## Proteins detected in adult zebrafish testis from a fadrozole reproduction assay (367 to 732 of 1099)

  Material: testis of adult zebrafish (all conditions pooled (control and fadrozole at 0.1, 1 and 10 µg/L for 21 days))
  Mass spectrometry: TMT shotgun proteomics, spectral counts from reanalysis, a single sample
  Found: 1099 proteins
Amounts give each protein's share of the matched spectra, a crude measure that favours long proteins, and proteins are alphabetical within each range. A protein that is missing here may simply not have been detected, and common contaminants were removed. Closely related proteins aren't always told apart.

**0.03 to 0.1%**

| symbol | description |
| --- | --- |
| acadvl | Very long-chain specific acyl-CoA dehydrogenase, mitochondrial |
| acsl1b | Long-chain-fatty-acid--CoA ligase |
| actr2a | Actin-related protein 2-A |
| actr3 | Actin-related protein 3 |
| ahsg1 | Fetuin-A |
| ak2 | Adenylate kinase 2, mitochondrial |
| ak4 | Adenylate kinase 4, mitochondrial |
| akap8l | A kinase (PRKA) anchor protein 8-like |
| aldh2.1 | aldehyde dehydrogenase (NAD(+)) |
| aldh7a1 | Alpha-aminoadipic semialdehyde dehydrogenase isoform X1 |
| alyref | THO complex subunit 4 |
| amt | Aminomethyltransferase |
| anp32b | Acidic leucine-rich nuclear phosphoprotein 32 family member |
| anp32e | Acidic leucine-rich nuclear phosphoprotein 32 family member E |
| anxa3b | Annexin |
| apcs | Pentraxin family member |
| api5 | Apoptosis inhibitor 5 |
| apobb.2 | Apolipoprotein B-100 |
| apoc1 | Apolipoprotein C-I |
| apom | Apolipoprotein M |
| arhgdia | Rho GDP-dissociation inhibitor 1 |
| atl3 | Atlastin-3 |
| atp5f1c | ATP synthase subunit gamma |
| atp5l | ATP synthase subunit g |
| atp5pf | ATP synthase-coupling factor 6, mitochondrial |
| auh | AU RNA-binding protein/enoyl-CoA hydratase |
| banf1 | Barrier-to-autointegration factor |
| blvrb | Flavin reductase (NADPH) |
| c3a.2 | Complement C3 |
| calua | Calumenin-A |
| canx | Calnexin |
| capn2a | calpain-2 |
| capns1b | Calpain small subunit 1b isoform X1 |
| capsla | Calcyphosine-like a |
| capzb | F-actin-capping protein subunit beta |
| cavin2b | Caveolae-associated protein 2b |
| cd81a | Tetraspanin |
| cel.1 | Carboxylic ester hydrolase |
| ces2a | Carboxylic ester hydrolase |
| cimip2b | Ciliary microtubule inner protein 2B |
| ckbb | creatine kinase |
| ckmt1 | Creatine kinase U-type, mitochondrial |
| cltcb | Clathrin heavy chain |
| cndp2 | Cytosolic non-specific dipeptidase isoform X1 |
| col1a1b | Collagen, type I, alpha 1b precursor |
| col6a2 | Collagen alpha-2(VI) chain |
| cops2 | COP9 signalosome complex subunit 2 |
| cotl1 | Coactosin-like protein |
| cox5ab | Cytochrome c oxidase subunit 5A, mitochondrial |
| cox6b2 | Cytochrome c oxidase subunit |
| cox7a2a | Cytochrome c oxidase subunit 7A2, mitochondrial |
| crp3 | C-reactive protein 3 isoform X1 |
| cst14a.2 | Cystatin-B |
| ctnna1 | Catenin alpha-1 |
| ctrb.3 | chymotrypsin |
| ctsd | Cathepsin D |
| cul9 | Cullin-9 isoform X1 |
| cyb5r1 | NADH-cytochrome b5 reductase |
| cyp27a2 | Sterol 26-hydroxylase, mitochondrial |
| ddi2 | Protein DDI1 homolog 2 |
| ddx39b | RNA helicase |
| ddx43 | RNA helicase |
| decr1 | 2,4-dienoyl-CoA reductase [(3E)-enoyl-CoA-producing], mitochondrial |
| desmb | Desmin b |
| dldh | Dihydrolipoyl dehydrogenase |
| dnah5l | Dynein axonemal heavy chain 5 |
| dnali1 | Axonemal dynein light intermediate polypeptide 1 |
| dnm1l | Dynamin-1-like protein |
| dync1h1 | Cytoplasmic dynein 1 heavy chain 1 |
| echs1 | Enoyl-CoA hydratase, mitochondrial |
| eci1 | Enoyl-CoA delta isomerase 1, mitochondrial |
| eef1db | Eukaryotic translation elongation factor 1 delta b (Guanine nucleotide exchange protein) isoform X1 |
| eftud2 | 116 kDa U5 small nuclear ribonucleoprotein component |
| eif3a | Eukaryotic translation initiation factor 3 subunit A |
| eif5a | Eukaryotic translation initiation factor 5A-1 |
| eif5a2 | Eukaryotic translation initiation factor 5A-2 isoform X1 |
| ela2 | pancreatic elastase II |
| eppk1 | Epiplakin isoform X1 |
| eprs1 | Bifunctional glutamate/proline--tRNA ligase |
| erp27 | Endoplasmic reticulum resident protein 27 isoform X1 |
| etfb | Electron transfer flavoprotein subunit beta |
| f2 | Prothrombin |
| fabp1b.1 | Fatty acid binding protein 1-B.1 |
| faub | FAU ubiquitin-like and ribosomal protein S30 fusion b |
| fbxo2 | F-box only protein 2 |
| fdx1 | Adrenodoxin, mitochondrial |
| fdxr | NADPH:adrenodoxin oxidoreductase, mitochondrial |
| fga | Fibrinogen alpha chain |
| fgg | Fgg protein |
| fkbp2 | peptidylprolyl isomerase |
| flnba | Filamin-B isoform X1 |
| fn1b | Fibronectin |
| g3bp2a | Ras GTPase-activating protein-binding protein 2 isoform X1 |
| g6pd | Glucose-6-phosphate 1-dehydrogenase |
| glrx | Glrx protein |
| glrx3 | Glutaredoxin 3 |
| gnai2a | Guanine nucleotide-binding protein G(i) subunit alpha-2 |
| gnb1 | Guanine nucleotide-binding protein G(I)/G(S)/G(T) subunit beta-1 |
| gnpda2 | Glucosamine-6-phosphate isomerase |
| got1 | Aspartate aminotransferase |
| got2b | Aspartate aminotransferase |
| gpx1a | Glutathione peroxidase |
| grhprb | Glyoxylate reductase/hydroxypyruvate reductase |
| gsna | Gelsolin |
| gsta.1 | Glutathione S-transferase, alpha tandem duplicate 1 isoform X1 |
| h1-0 | H1.0 linker histone |
| hadh | Hydroxyacyl-coenzyme A dehydrogenase, mitochondrial |
| hadhaa | Trifunctional enzyme subunit alpha, mitochondrial |
| hcnl1 | Potassium/sodium hyperpolarization-activated cyclic nucleotide-gated channel 2 isoform X1 |
| hint1 | Histidine triad nucleotide-binding protein 1 |
| histh1l1 | Histone H1 |
| hnrnpa1a | Heterogeneous nuclear ribonucleoprotein A1a isoform X1 |
| hnrnpl2 | Heterogeneous nuclear ribonucleoprotein L2 |
| hnrnpub | Heterogeneous nuclear ribonucleoprotein U |
| hpd | 4-hydroxyphenylpyruvate dioxygenase |
| hpf1 | Histone PARylation factor 1 |
| hyou1 | Hypoxia up-regulated protein 1 |
| ipo7 | Importin-7 |
| lamc1 | Laminin subunit gamma-1 |
| ldha | L-lactate dehydrogenase A chain |
| letm1 | Mitochondrial proton/calcium exchanger protein |
| lmnb1 | Lamin-B1 isoform X1 |
| LOC100535278 | Collagen alpha-6(VI) chain isoform X1 |
| lyz | lysozyme |
| magoh | Protein mago nashi homolog |
| mcm3 | DNA replication licensing factor MCM3 |
| mcm5 | DNA replication licensing factor MCM5 |
| mcm6 | DNA replication licensing factor MCM6 |
| mcm7 | DNA replication licensing factor MCM7 |
| meltf | Serotransferrin |
| mhc1uba | Major histocompatibility complex class I UBA precursor |
| msna | Moesin a |
| mt-co2 | Cytochrome c oxidase subunit 2 |
| mtap | S-methyl-5'-thioadenosine phosphorylase |
| mthfd1b | C-1-tetrahydrofolate synthase, cytoplasmic |
| myl1 | Myosin, light chain 1, alkali; skeletal, fast |
| naca | Nascent polypeptide-associated complex subunit alpha |
| ndufa4a | Cytochrome c oxidase subunit NDUFA4 |
| ndufs2 | NADH dehydrogenase [ubiquinone] iron-sulfur protein 2, mitochondrial |
| nipsnap2 | Protein NipSnap homolog 2 |
| nme2a | NME/NM23 nucleoside diphosphate kinase 2a isoform X1 |
| ogdha | 2-oxoglutarate dehydrogenase complex component E1 |
| ogt.1 | UDP-N-acetylglucosamine--peptide N-acetylglucosaminyltransferase 110 kDa subunit |
| otub1b | Ubiquitin thioesterase |
| oxct1b | Succinyl-CoA:3-ketoacid-coenzyme A transferase |
| pa2g4a | Novel protein similar to human proliferation-associated 2G4 protein (PA2G4) |
| pacrg | Parkin coregulated gene protein |
| pdcd6ip | Programmed cell death 6-interacting protein |
| pdha1a | Pyruvate dehydrogenase E1 subunit alpha 1a isoform X1 |
| pepd | Xaa-Pro dipeptidase |
| pfn1 | Profilin |
| pgam1a | Phosphoglycerate mutase |
| pklr | Pyruvate kinase |
| ppm1ba | Protein phosphatase 1B |
| ppp2cb | Serine/threonine-protein phosphatase |
| prmt1 | type I protein arginine methyltransferase |
| prss59.2 | Serine protease 59, tandem duplicate 2 isoform X1 |
| psma3 | Proteasome subunit alpha type |
| psmb2 | Proteasome subunit beta |
| psmb3 | Proteasome subunit beta |
| psmb4 | Proteasome subunit beta |
| psmd14 | 26S proteasome non-ATPase regulatory subunit 14 |
| psmd6 | 26S proteasome non-ATPase regulatory subunit 6 |
| psmd7 | 26S proteasome non-ATPase regulatory subunit 7 |
| psme2 | Proteasome activator complex subunit 2 |
| ptges3b | Prostaglandin E synthase 3 |
| pvalb3 | Parvalbumin |
| pvalb6 | Parvalbumin 6 isoform X1 |
| pygl | Alpha-1,4 glucan phosphorylase |
| rab10 | small monomeric GTPase |
| rab11a | small monomeric GTPase |
| rab2a | RAB2A, member RAS oncogene family |
| rbbp7 | Histone-binding protein RBBP7 |
| rcc2 | Protein RCC2 homolog |
| rhoad | Rho-related GTP-binding protein RhoA-D |
| rida | 2-iminobutanoate/2-iminopropanoate deaminase |
| rpl10 | Large ribosomal subunit protein uL16 |
| rpl10a | Large ribosomal subunit protein uL1 |
| rpl11 | Large ribosomal subunit protein uL5 |
| rpl13 | Large ribosomal subunit protein eL13 |
| rpl13a | Large ribosomal subunit protein uL13 |
| rpl14 | Large ribosomal subunit protein eL14 |
| rpl15 | Ribosomal protein L15 |
| rpl17 | Large ribosomal subunit protein uL22 |
| rpl23 | Large ribosomal subunit protein uL14 |
| rpl23a | Large ribosomal subunit protein uL23 |
| rpl27a | Large ribosomal subunit protein uL15 |
| rpl28 | Large ribosomal subunit protein eL28 |
| rpl3 | Large ribosomal subunit protein uL3 |
| rpl31 | Large ribosomal subunit protein eL31 |
| rpl32 | 60S ribosomal protein L32 |
| rpl5b | Large ribosomal subunit protein uL18 |
| rpl6 | Large ribosomal subunit protein eL6 |
| rpl7 | Large ribosomal subunit protein uL30 |
| rpl7a | 60S ribosomal protein L7a |
| rpl9 | Large ribosomal subunit protein uL6 |
| rpn1 | Dolichyl-diphosphooligosaccharide--protein glycosyltransferase subunit 1 |
| rpn2 | Dolichyl-diphosphooligosaccharide--protein glycosyltransferase subunit 2 isoform X1 |
| rps13 | Small ribosomal subunit protein uS15 |
| rps15 | 40S ribosomal protein S15 |
| rps16 | Small ribosomal subunit protein uS9 |
| rps21 | Small ribosomal subunit protein eS21 |
| rps24 | 40S ribosomal protein S24 |
| rps25 | Small ribosomal subunit protein eS25 |
| rps28 | Small ribosomal subunit protein eS28 |
| rps5 | Small ribosomal subunit protein uS7 |
| rps9 | Small ribosomal subunit protein uS4 |
| ruvbl2 | RuvB-like 2 |
| sar1b | small monomeric GTPase |
| scarb2b | Lysosome membrane protein 2 isoform X1 |
| septin2 | Septin |
| serpina7 | Thyroxine-binding globulin |
| sfpq | Splicing factor, proline- and glutamine-rich |
| sh3bgrl | SH3 domain-binding glutamic acid-rich-like protein |
| si:ch211-240l19.6 | Novel protein |
| si:ch73-111k22.3 | Pleckstrin homology-like domain-containing protein |
| si:dkeyp-50b9.1 | Uncharacterized protein si:dkeyp-50b9.1 isoform X1 |
| slc25a12 | Calcium-binding mitochondrial carrier protein Aralar1 |
| snrnp200 | Activating signal cointegrator 1 complex subunit 3 |
| sod2 | Superoxide dismutase |
| spag6 | Sperm-associated antigen 6 |
| spink2.7 | Si:dkey-203a12.2 |
| sptbn1 | Spectrin beta chain |
| sri | Sorcin |
| srsf11 | Serine/arginine-rich splicing factor 11 |
| srsf1a | Serine/arginine-rich splicing factor 1A |
| srsf3a | Serine/arginine-rich splicing factor 3a isoform X1 |
| srsf5a | Serine/arginine-rich splicing factor 5 |
| ssrp1a | FACT complex subunit SSRP1 |
| stag3 | Cohesin subunit SA-3 isoform X1 |
| stmn1a | Stathmin |
| stmn1b | Stathmin |
| sucla2 | Succinate--CoA ligase |
| suclg1 | Succinate--CoA ligase |
| sult2st3 | Sulfotransferase |
| sumo3 | Small ubiquitin-related modifier 3 |
| supt16h | FACT complex subunit |
| sycp3 | Synaptonemal complex protein 3 |
| tdrd6 | Tudor domain-containing 6 |
| tekt1 | Tektin |
| tgm2b | Protein-glutamine gamma-glutamyltransferase 2 |
| tma7 | Translation machinery-associated protein 7 |
| tnni2a.3 | Troponin I type 2a (Skeletal, fast), tandem duplicate 3 isoform X1 |
| tnnt3b | Troponin T type 3b (Skeletal, fast) isoform X1 |
| tpd52 | Tumor protein D52 isoform X1 |
| trip13 | Pachytene checkpoint protein 2 homolog |
| tuba5 | Tubulin alpha chain |
| tufm | Elongation factor Tu |
| txnb | Thioredoxin |
| txnl1 | Thioredoxin-like 1 |
| txnrd3 | thioredoxin-disulfide reductase (NADPH) |
| u2af2b | Splicing factor U2AF subunit |
| ube2d3 | E2 ubiquitin-conjugating enzyme |
| ube2v2 | Ubiquitin-conjugating enzyme E2 variant 2 |
| uchl3 | Ubiquitin carboxyl-terminal hydrolase |
| uchl5 | Ubiquitin carboxyl-terminal hydrolase |
| uqcrfs1 | Cytochrome b-c1 complex subunit Rieske, mitochondrial |
| usp5 | Ubiquitin carboxyl-terminal hydrolase |
| vamp3 | Vesicle-associated membrane protein 3 isoform X1 |
| vtg2 | Vitellogenin 2 |
| vtg5 | Vitellogenin 5 precursor |
| xpnpep1 | Xaa-Pro aminopeptidase 1 |
| xpo1a | Exportin-1 |
| ywhabl | Tyrosine 3-monooxygenase/tryptophan 5-monooxygenase activation protein, beta polypeptide like |
| ywhaqa | Tyrosine 3-monooxygenase/tryptophan 5-monooxygenase activation protein, theta polypeptide a |
| ywhaqb | 14-3-3 protein theta |
| zgc:100918 | Ras-related protein rab7-like |
| zgc:110425 | Histone H1 |
| zgc:162239 | Uncharacterized protein LOC558037 |
| zgc:174259 | Thyroxine-binding globulin |

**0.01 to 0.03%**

| gene | description |
| --- | --- |
| aco1 | Cytoplasmic aconitate hydratase |
| actr1b | Actin related protein 1, centractin |
| adh5l | Alcohol dehydrogenase class-3-like isoform X1 |
| adh8b | Alcohol dehydrogenase 8b isoform X1 |
| alcamb | Activated leukocyte cell adhesion molecule b |
| aldh6a1 | Methylmalonate-semialdehyde/malonate-semialdehyde dehydrogenase [acylating], mitochondrial |
| anxa13 | Annexin |
| ap2a1 | AP-2 complex subunit alpha |
| atp2a2b | Calcium-transporting ATPase |
| atp2b1a | Plasma membrane calcium-transporting ATPase 1 isoform X1 |
| atp5if1b | ATPase inhibitor B, mitochondrial |
| atp6v1ab | H(+)-transporting two-sector ATPase |
| bcap31 | Endoplasmic reticulum transmembrane protein |
| bpnt1 | 3'(2'),5'-bisphosphate nucleotidase 1 |
| cbx3a | Chromobox homolog 3a (HP1 gamma homolog, Drosophila) |
| ccdc62 | Coiled-coil domain-containing protein 62 isoform X1 |
| cdk2 | cyclin-dependent kinase |
| cel.2 | Carboxylic ester hydrolase |
| clpp | ATP-dependent Clp protease proteolytic subunit |
| cops4 | COP9 signalosome complex subunit 4 |
| cox6c | Cytochrome c oxidase subunit 6C |
| csnk2a1 | Casein kinase II subunit alpha isoform X1 |
| ctsl.1 | Cathepsin L.1 isoform X1 |
| cyc | Cytochrome c |
| dcn | Decorin |
| ddah1 | N(G),N(G)-dimethylarginine dimethylaminohydrolase 1 |
| ddx39ab | RNA helicase |
| dlst | Dihydrolipoyllysine-residue succinyltransferase component of 2-oxoglutarate dehydrogenase complex, mitochondrial |
| dnm2b | dynamin GTPase |
| dusp22b | Dual specificity protein phosphatase 22-B |
| eif4a3 | Eukaryotic initiation factor 4A-III |
| ela2l | pancreatic elastase II |
| elob | Elongin-B |
| erh | Enhancer of rudimentary homolog |
| erlin2 | Erlin-2 |
| fgb | Fibrinogen beta chain |
| fkbp11 | peptidylprolyl isomerase |
| fkbp3 | peptidylprolyl isomerase |
| fkbp4 | peptidylprolyl isomerase |
| gatd3 | Glutamine amidotransferase-like class 1 domain-containing protein 3, mitochondrial |
| gcat | 2-amino-3-ketobutyrate coenzyme A ligase, mitochondrial |
| glod4 | Glyoxalase domain-containing protein 4 |
| gnmt | Glycine N-methyltransferase |
| hnrnpd | Heterogeneous nuclear ribonucleoprotein D |
| hnrnpul1l | Heterogeneous nuclear ribonucleoprotein U-like protein 1 |
| hp1bp3 | Heterochromatin protein 1-binding protein 3 |
| icn2 | Protein S100 |
| idh3a | Isocitrate dehydrogenase |
| ilf3 | Interleukin enhancer-binding factor 3 homolog |
| lgals2a | Galectin |
| lhpp | Phospholysine phosphohistidine inorganic pyrophosphate phosphatase |
| mapre1a | Microtubule-associated protein RP/EB family member 1 |
| me2 | NAD-dependent malic enzyme, mitochondrial isoform X1 |
| metap2b | Methionine aminopeptidase 2 |
| micos13 | MICOS complex subunit MIC13 |
| mtch2 | Mitochondrial carrier homolog 2 |
| myha | Myosin heavy chain, fast skeletal muscle |
| nansa | N-acetylneuraminate-9-phosphate synthase |
| ndufa10 | NADH dehydrogenase [ubiquinone] 1 alpha subcomplex subunit 10, mitochondrial |
| nono | Non-POU domain-containing octamer-binding protein isoform X1 |
| nutf2l | Nuclear transport factor 2 |
| odad2 | Armadillo repeat containing 4 |
| pgam2 | Phosphoglycerate mutase |
| pgls | 6-phosphogluconolactonase isoform X1 |
| ppm1g | Protein phosphatase 1G |
| prdx4 | thioredoxin-dependent peroxiredoxin |
| prkar1aa | cAMP-dependent protein kinase type I-alpha regulatory subunit |
| psmd11a | 26S proteasome non-ATPase regulatory subunit 11A |
| psmd3 | 26S proteasome non-ATPase regulatory subunit 3 |
| psmd8 | 26S proteasome non-ATPase regulatory subunit 8 |
| rab11bb | small monomeric GTPase |
| rbm8a | RNA-binding protein 8A |
| rpa2 | Replication factor A protein 2 |
| rpe | Ribulose-phosphate 3-epimerase |
| rpl21 | Large ribosomal subunit protein eL21 |
| rpl22 | Large ribosomal subunit protein eL22 |
| rpl27 | Large ribosomal subunit protein eL27 |
| rps15a | Small ribosomal subunit protein uS8 |
| serpina1l | Serine (Or cysteine) proteinase inhibitor, clade A (Alpha-1 antiproteinase, antitrypsin), member 1, like precursor |
| si:ch211-113a14.12 | Histone H1 |
| si:dkey-11o18.5 | Apical endosomal glycoprotein isoform X1 |
| si:dkey-23a13.17 | Histone H1 |
| smx5 | U6 snRNA-associated Sm-like protein LSm2 |
| ssr1 | Translocon-associated protein subunit alpha isoform X1 |
| stoml2 | Stomatin-like protein 2, mitochondrial |
| sult2st2 | Sulfotransferase |
| taf15 | TAF15 RNA polymerase II, TATA box-binding protein (TBP)-associated factor |
| tmed10 | Tmed10 protein |
| tmed2 | Transmembrane emp24 domain-containing protein 2 isoform X1 |
| tpi1a | Triosephosphate isomerase A |
| tsnax | Translin-associated protein X |
| ubqln4 | Ubiquilin-4 |
| ugt5g1 | UDP glucuronosyltransferase 5 family, polypeptide G1 isoform X1 |
| uqcrq | Cytochrome b-c1 complex subunit 8 |
| vps4b | Vacuolar protein sorting-associated protein 4B isoform X1 |
| vwa5a | Zgc:92481 |